== PG 16:1_18:3 ==

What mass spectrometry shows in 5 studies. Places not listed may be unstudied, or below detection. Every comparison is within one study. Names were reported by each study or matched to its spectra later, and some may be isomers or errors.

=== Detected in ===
liver (Mus musculus); 2 studies
aerial parts (Arabidopsis thaliana); 1 study
shoot (Arabidopsis thaliana); 1 study
fruit (Fragaria x ananassa); 1 study
A549 cells (Homo sapiens); 1 study
A549 cells (Homo sapiens with Rickettsia parkeri); 1 study
leaf (Lactuca sativa); 1 study
liver tumor (Mus musculus); 1 study
leaf (Ocimum basilicum); 1 study
aerial parts (Oryza sativa); 1 study
aerial parts (Solanum melongena); 1 study

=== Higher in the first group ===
LPS (5 h) vs vehicle, in liver of pregnant mice at gestational day 17: 2.2-fold (n=7)

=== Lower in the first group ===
heat stress (38 °C, 1 day) vs control (22 °C), in upper-ground parts of 17-day-old Arabidopsis thaliana Col-0 plants grown on agar plates: 1.6-fold (n=3)